Ctps, CTP synthase in Drosophila melanogaster [Q9VUL1]

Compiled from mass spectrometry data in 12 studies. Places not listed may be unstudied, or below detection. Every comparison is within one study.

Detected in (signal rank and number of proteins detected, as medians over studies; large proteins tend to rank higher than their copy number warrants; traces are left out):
• preblastoderm embryo extract	no. 330 of 2500 (1 study)
• whole body	no. 1300 of 4900 (2 studies, 750 to 1900)
• prepupa	no. 1700 of 6900 (1 study)
• embryo	no. 900 of 1600 (1 study)
• S2 cells (Drosophila melanogaster with Cricket paralysis virus)	no. 860 of 1400 (1 study)
• S2 cells	no. 890 of 1400 (1 study)
• S2R+ cells	no. 1700 of 4200 (1 study)
• larva	no. 2000 of 5100 (2 studies, 1100 to 2800)
• head	no. 2400 of 5300 (3 studies, 2200 to 3300)

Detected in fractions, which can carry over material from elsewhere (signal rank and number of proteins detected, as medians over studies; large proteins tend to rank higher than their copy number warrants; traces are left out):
• L2-4 cells, final pellet	no. 600 of 3300 (1 study)
• L2-4 cells, soluble nuclear extract	no. 900 of 3800 (1 study)

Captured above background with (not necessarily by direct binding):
• eIF4AIII-GFP pull-down vs GFP alone — anti-GFP pull-downs from ovaries of transgenic Drosophila melanogaster flies — quantified only in eIF4AIII (n=3)
• Staufen-GFP pull-down vs GFP alone — anti-GFP pull-downs from ovaries of transgenic Drosophila melanogaster flies — quantified only in Staufen (n=3)